**Phenethylamine**

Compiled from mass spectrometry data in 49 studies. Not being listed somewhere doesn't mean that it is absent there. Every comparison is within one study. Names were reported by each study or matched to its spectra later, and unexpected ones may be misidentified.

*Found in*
* skeletal muscle (Bos taurus): 2 studies
* liver (Homo sapiens): 2 studies
* blood plasma (Homo sapiens): 2 studies
* feces (Homo sapiens): 2 studies
* feces (Mus musculus): 2 studies
* liver (Mus musculus): 2 studies
* cecal contents (Mus musculus): 2 studies
* eggs (Aedes albopictus): 1 study
* edible part (Beta vulgaris): 1 study
* uterine fluid (Bos taurus): 1 study
* blood serum (Canis lupus familiaris): 1 study
* edible part (Capsicum annuum): 1 study
* protonema (Ceratodon purpureus): 1 study
* mother bulb (Corydalis yanhusuo): 1 study
* son bulb (Corydalis yanhusuo): 1 study
* root (Cynodon transvaalensis with Belonolaimus longicaudatus): 1 study
* larva (Danio rerio): 1 study
* cultured cells (Eggerthella lenta): 1 study
* fruit (Eriobotrya japonica): 1 study
* edible part (Fragaria x ananassa): 1 study
* cultured cells (Fusobacterium nucleatum): 1 study
* tibia (Homo sapiens): 1 study
* blood serum (Homo sapiens): 1 study
* fibroblasts (Homo sapiens): 1 study
* urine (Homo sapiens): 1 study
* amniotic fluid (Homo sapiens): 1 study
* multiple myeloma cells (Homo sapiens): 1 study
* peripheral blood mononuclear cells (Homo sapiens): 1 study
* tumor-associated myeloid cells (Homo sapiens): 1 study
* duodenum content (Mus musculus): 1 study
* cecum (Mus musculus with Escherichia coli): 1 study
* cecum (Mus musculus): 1 study
* cerebral cortex (Mus musculus): 1 study
* stomach contents (Mus musculus): 1 study
* proximal small intestine contents (Mus musculus): 1 study
* mid small intestine contents (Mus musculus): 1 study
* distal small intestine contents (Mus musculus): 1 study
* colon contents (Mus musculus): 1 study
* splenic Tfh cells (Mus musculus): 1 study
* edible part (Musa acuminata): 1 study
* leaf (Nicotiana tabacum): 1 study
* leaf (Nicotiana tabacum with Cucumber mosaic virus): 1 study
* rumen fluid (Ovis aries): 1 study
* leaf (Populus tremula x Populus tremuloides): 1 study
* brain (Rattus norvegicus): 1 study
* cerebral cortex (Rattus norvegicus): 1 study
* edible part (Solanum lycopersicum): 1 study
* edible part (Spinacia oleracea): 1 study
* flag leaf (Triticum aestivum): 1 study
* endosperm (Zea mays): 1 study
* kernel (Zea mays): 1 study
* shoot (Zea mays): 1 study
* cecal contents (microbial community with Mus musculus): 1 study
* stromatolite mat (microbial community): 1 study
* dental plaque (microbial community with Homo sapiens): 1 study
* small intestine lumen (microbial community with Homo sapiens): 1 study
* stool (microbial community with Homo sapiens): 1 study
* feces (microbial community with Homo sapiens): 1 study

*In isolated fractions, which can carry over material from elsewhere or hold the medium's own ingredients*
* cultured cells, ethyl acetate extract of culture broth (Escherichia coli): 1 study

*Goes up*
* Enterococcus faecalis conditioned medium vs uninoculated medium — cell-free conditioned ZMB1 medium from Enterococcus faecalis Symbioflor cultures vs cell-free ZMB1 chemically defined bacterial culture medium — quantified only in E. faecalis (n=3)
* caries-active vs caries-free, at baseline — supragingival dental plaque from caries-active adults vs supragingival dental plaque from caries-free adults — 5.3-fold (n=10)

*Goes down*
* streptomycin treatment vs untreated — cecal contents of adult C57BL/6 mice — quantified only in Cecum control (n=4)
* CID661578 (10 µM, 24 h) vs DMSO — whole 5 dpf zebrafish larvae (pools of 10) — 3-fold (n=6)
* maturity period vs expansion period — son bulbs of field-grown Corydalis yanhusuo — 1.7-fold (n=3)
* 4-day vegetarian diet vs habitual omnivorous diet — urine of healthy omnivorous adult women — 2.2-fold (n=35)